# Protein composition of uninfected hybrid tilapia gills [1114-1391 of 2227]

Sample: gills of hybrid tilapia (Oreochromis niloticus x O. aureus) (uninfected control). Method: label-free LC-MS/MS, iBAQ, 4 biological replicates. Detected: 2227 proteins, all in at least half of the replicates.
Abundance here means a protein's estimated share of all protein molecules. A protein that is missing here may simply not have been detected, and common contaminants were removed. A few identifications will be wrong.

Rank	Id	Protein name	Share (ppm)
1114	ddx3xa	DEAD-box helicase	51
1115	kat2b	histone acetyltran	51
1116	guk1a	guanylate kinase	51
1117	hprt1	hypoxanthine phosp	51
1118	fkbp3	FKBP prolyl isomera	51
1119	mta2	metastasis associated	51
1120	ENSONIP00000001340.2		50
1121	ENSONIP00000019332.2		50
1122	rhoab	rho-related GTP-bin	50
1123	glulc	glutamate-ammonia l	50
1124	vcanb	versican b	50
1125	csk	tyrosine-protein kin	50
1126	entpd1	ectonucleoside tr	50
1127	ENSONIP00000080148.1	complement factor I	50
1128	bcap29	B cell receptor a	49
1129	banf1	barrier to autointeg	49
1130	usp5	ubiquitin specific	49
1131	itih2	inter-alpha-trypsi	49
1132	casp3a	caspase 3, apoptos	49
1133	acaa2	acetyl-CoA acyltra	49
1134	gmds	GDP-mannose 4,6-de	49
1135	acta2	actin alpha 2, smoot	49
1136	suclg1	succinate-CoA liga	49
1137	hapln1a	hyaluronan and p	49
1138	ENSONIP00000006112.2		49
1139	RPL27A	ribosomal protein	49
1140	ENSONIP00000078172.1		49
1141	eif3d	eukaryotic transla	49
1142	adssl	adenylosuccinate syn	48
1143	arcn1b	archain 1	48
1144	prkar1ab	protein kinase,	48
1145	jpt2	Jupiter microtubule	48
1146	pygmb	glycogen phosphorylas	48
1147	eif3g	eukaryotic translat	48
1148	RSU1	Ras suppressor prote	48
1149	scgn	secretagogin	48
1150	SPTBN1	spectrin beta chain	47
1151	TRIP10	cdc42-interacting	47
1152	zgc:162944	ES1 protein h	47
1153	cpb2	carboxypeptidase B2	47
1154	glod4	glyoxalase domain	47
1155	clic3	chloride intracell	47
1156	bcat2	branched chain amin	46
1157	dpp3	dipeptidyl peptidas	46
1158	AP2A1	AP-2 complex subunit	46
1159	GNG12	guanine nucleotide	46
1160	etfdh	electron transfer	46
1161	fam49bb	family with seque	46
1162	ENSONIP00000016271.1	TAP binding protein like	46
1163	si:dkey-19e4.5	si:dkey-19	46
1164	ENSONIP00000055469.1		45
1165	ENSONIP00000080563.1	zinc finger protein 429	45
1166	ndufv2	NADH:ubiquinone	45
1167	ndufb7	NADH:ubiquinone o	45
1168	ENSONIP00000016192.2	atrial natriuretic peptide receptor 2	45
1169	pgam5	PGAM family member	45
1170	sf3a3	splicing factor 3	45
1171	npepl1	aminopeptidase li	45
1172	erap1b	endoplasmic retic	45
1173	CTNND1	catenin delta-1	45
1174	usp14	ubiquitin specifi	45
1175	jpt1b	Jupiter microtubul	45
1176	ssr3	signal sequence rec	44
1177	atxn3	ataxin-3	44
1178	lzic	leucine zipper and	44
1179	tecr	trans-2,3-enoyl-CoA	44
1180	NCSTN	nicastrin	44
1181	pgrmc2	progesterone recept	44
1182	acsl4a	acyl-CoA synthetas	43
1183	pdlim3	PDZ and LIM domai	43
1184	AHCYL1	S-adenosylhomocyst	43
1185	uqcrq	cytochrome b-c1 com	43
1186	m1ap	N-acetylglucosamine ki	43
1187	ENSONIP00000016044.2	interferon-induced protein 44	43
1188	cldni	claudin i	43
1189	HSPG2	heparan sulfate prot	43
1190	pfdn5	prefoldin 5	43
1191	smc1al	structural maint	43
1192	ppih	peptidylprolyl iso	43
1193	ENSONIP00000021832.2		43
1194	ATP8B1	ATPase phospholip	43
1195	AEBP1		43
1196	glud1a	glutamate dehydroge	43
1197	grpel1	GrpE like 1, mitocho	43
1198	uggt1	UDP-glucose glyco	43
1199	eif3s6ip	eukaryotic tra	43
1200	gars1	glycyl-tRNA synthet	42
1201	prcp	prolylcarboxypeptid	42
1202	txndc12	thioredoxin doma	42
1203	ivd	isovaleryl-CoA dehy	42
1204	plcd1b	1-phosphatidylinos	42
1205	atp6v1d	ATPase H+ transp	42
1206	ENSONIP00000045192.1	RNA-binding motif, single-stranded-in	42
1207	myg1	linkage group 5 C12or	42
1208	c8g	complement C8 gamma c	42
1209	edf1	endothelial differe	42
1210	vtnb	vitronectin	42
1211	sf3b6	splicing factor 3b	42
1212	myom2a	myomesin-2	42
1213	naa50	N(alpha)-acetyltran	42
1214	mapre1b	microtubule associ	41
1215	ddost	dolichyl-diphospho	41
1216	A_TRINITY_DN1446_c0_g1_i5_i1.p1		41
1217	clta	clathrin light chain	41
1218	blmh	bleomycin hydrolas	41
1219	VDAC3	voltage-dependent a	41
1220	upp1	uridine phosphoryla	41
1221	ppp2r5eb	protein phosphata	41
1222	ENSONIP00000036056.1	transmembrane 9 superfamily member 2	41
1223	pdlim5a	bone morphogene	41
1224	aclya	ATP-citrate synthas	40
1225	zgc:136929	C-terminal bin	40
1226	bub3	BUB3 mitotic checkp	40
1227	fam49a	protein FAM49A	40
1228	prmt1	protein arginine met	40
1229	CAPNS1	calpain small su	40
1230	ENSONIP00000062563.1		40
1231	anp32b	acidic (leucine-r	40
1232	eif4a2	eukaryotic trans	40
1233	pcxb	pyruvate carboxylase	40
1234	hcfc1a	host cell factor	40
1235	p4ha2	procollagen-proli	39
1236	ctbp1	C-terminal-binding	39
1237	ENSONIP00000002533.2		39
1238	fblim1	filamin binding L	39
1239	khdrbs1b	KH domain cont	39
1240	ENSONIP00000078208.1		39
1241	pir	pirin	39
1242	ENSONIP00000057340.1	caspase-3	39
1243	fermt2	fermitin family	39
1244	rangap1a	RAN GTPase activat	39
1245	snrpa	small nuclear ribo	39
1246	psmb6	proteasome 20S subu	39
1247	ENSONIP00000080318.1		39
1248	naa10	N(alpha)-acetyltr	38
1249	ENSONIP00000056614.1	rho-related GTP-binding protein Rho	38
1250	ENSONIP00000067891.1	hemoglobin subunit alpha-B	38
1251	ENSONIP00000048686.1	glucosamine-6-phosphate deaminase 2	38
1252	tsg101a	tumor susceptibil	38
1253	dffa	DNA fragmentation f	38
1254	impdh1b	IMP (inosine 5	38
1255	ENSONIP00000041644.1		38
1256	ENSONIP00000005484.2	filamin B	38
1257	apbb1ip	amyloid beta prec	38
1258	ENSONIP00000077539.1		37
1259	ENSONIP00000031089.1		37
1260	MYOM2	myomesin-2	37
1261	zgc:101810	actin-related	37
1262	slc25a11	solute carrier	37
1263	GOLGB1	golgin B1	37
1264	casq2	calsequestrin-2	37
1265	ENSONIP00000036181.1	cytosolic sulfotransferase 3	37
1266	ENSONIP00000052121.1		37
1267	DHRS11	dehydrogenase/re	37
1268	ENSONIP00000004321.2	perforin-1	37
1269	diabloa	diablo homolog,	37
1270	luc7l	LUC7 like	37
1271	APOOL	apolipoprotein O l	37
1272	hnrnpc	heterogeneous nuc	37
1273	ak3	adenylate kinase 3	36
1274	farsb	phenylalanyl-tRNA sy	36
1275	vbp1	VHL binding protein	36
1276	ephx2	epoxide hydrolase	36
1277	pgm2	phosphoglucomutase	36
1278	pklr	pyruvate kinase L/R	36
1279	ENSONIP00000016398.2	serine/threonine-protein phosphatas	36
1280	prpf39	pre-mRNA processing	36
1281	sod2	superoxide dismuta	36
1282	coro7	mitochondrial impo	36
1283	pdia5	protein disulfide	36
1284	EPX	eosinophil peroxida	36
1285	ENSONIP00000043372.1	calpain-2 catalytic subunit	36
1286	ENSONIP00000029128.1		36
1287	ENSONIP00000049507.1		36
1288	ipo7	importin 7	35
1289	sult1st6	sulfotransferas	35
1290	PRPS1L1	phosphoribosyl	35
1291	ENSONIP00000005953.2		35
1292	glrx5	glutaredoxin 5	35
1293	IMPA1	inositol monophosph	35
1294	ENSONIP00000078753.1	phosphatidylinositol-5-phosphate 4-kin	35
1295	AIFM2	apoptosis inducing f	35
1296	gmps	guanine monophosph	35
1297	smx5		35
1298	c1qbp	complement C1q bindin	35
1299	ENSONIP00000018222.2		35
1300	prss16	putative serine pro	35
1301	ENSONIP00000068295.1		35
1302	camk2d1	calcium/calmodulin-d	35
1303	IQSEC1	IQ motif and SEC	35
1304	prps1b	phosphoribosyl pyr	35
1305	csnk2a1	casein kinase II	35
1306	ENSONIP00000008016.2	ADP-ribosyl cyclase/cyclic ADP-ribos	35
1307	sh3glb1a	SH3-domain GRB2-	34
1308	septin10	septin 10	34
1309	stxbp2	syntaxin binding p	34
1310	ugp2b	UDP-glucose pyrophos	34
1311	yars1	tyrosyl-tRNA synt	34
1312	bcas2		34
1313	eif6	eukaryotic translation	34
1314	cand1	cullin-associated	34
1315	cntfr	ciliary neurotrophi	34
1316	slc20a1b	sodium-dependen	34
1317	rcc1	regulator of chromoso	34
1318	vwf	von Willebrand facto	34
1319	myh7ba	myosin-7	34
1320	fkbp9	peptidyl-prolyl c	34
1321	runx3	RUNX family transc	34
1322	plek	pleckstrin	34
1323	uchl1	Oreochromis nilotic	34
1324	ero1a	endoplasmic reticulu	34
1325	ENSONIP00000054507.1	complement factor D	33
1326	fuca2	alpha-L-fucosidase	33
1327	cpvl	carboxypeptidase vi	33
1328	actl6a	actin like 6A	33
1329	bcap31	B cell receptor as	33
1330	dnajc8	DnaJ heat shock p	33
1331	puf60b	poly(U) binding s	33
1332	pfdn1	prefoldin subunit	33
1333	rnaseh2a	ribonuclease H2	33
1334	ndufs4	NADH:ubiquinone o	33
1335	ranbp3b	RAN binding prot	33
1336	glyr1	glyoxylate reductase 1	33
1337	APOH	beta-2-glycoprotein	33
1338	ENSONIP00000033027.1	elongin B	33
1339	gna11a	guanine nucleotid	33
1340	sdhb	succinate dehydroge	33
1341	ENSONIP00000025290.2		33
1342	arl8a	ADP-ribosylation fa	32
1343	nedd8l		32
1344	MYOZ1	myozenin 1	32
1345	CASP6	caspase-6	32
1346	ATP1B1	sodium/potassium-	32
1347	uba5	ubiquitin like modi	32
1348	mcm7	minichromosome maint	32
1349	ENSONIP00000016453.2	sodium/potassium-transporting ATPase	32
1350	hars	histidyl-tRNA syntheta	32
1351	srprb	SRP receptor subun	32
1352	ciao1	cytosolic iron-su	32
1353	timm8a	translocase of in	32
1354	tollip	toll interacting pr	32
1355	vps4b	vacuolar protein	32
1356	clic4	chloride intracel	32
1357	serpinf2b	serpin peptid	32
1358	rpe	ribulose-phosphate	31
1359	nit2	nitrilase family, m	31
1360	ENSONIP00000048346.1		31
1361	tes	testin LIM domain pr	31
1362	magt1	magnesium transporter	31
1363	mgst3a	microsomal glutathi	31
1364	ENSONIP00000062830.1	protein kinase cAMP-activated cataly	31
1365	bpnt1	3(2), 5-bispho	31
1366	cse1l	Exportin-2	31
1367	DYNC1I2	cytoplasmic dyne	31
1368	ENSONIP00000009468.2		31
1369	ppp6c	protein phosphatase	31
1370	c1r	complement C1r subc	31
1371	uqcrfs1	cytochrome b-c1 co	31
1372	st13	ST13 Hsp70 interactin	31
1373	ndufc2	NADH dehydrogena	31
1374	actn2b	actinin, alpha 2b	31
1375	eif3jb	eukaryotic transl	31
1376	bckdha	branched chain k	31
1377	A_TRINITY_DN101941_c0_g1_i1_i1.p1		30
1378	xpnpep1	X-prolyl aminopep	30
1379	atl3	atlastin-3	30
1380	pcmt	protein-L-isoaspar	30
1381	g3bp2a	G3BP stress granul	30
1382	smc3	structural maintena	30
1383	ENSONIP00000077784.1	ictacalcin	30
1384	gpib	glucose-6-phosphate	30
1385	D_TRINITY_DN202814_c0_g1_i1_i1.p1		30
1386	DSP	desmoplakin	30
1387	vapal	VAMP associated p	29
1388	ap1b1	adaptor related pr	29
1389	CDC37	cell division cycle	29
1390	ctsk	cathepsin K	29
1391	COPS3	COP9 signalosome s	29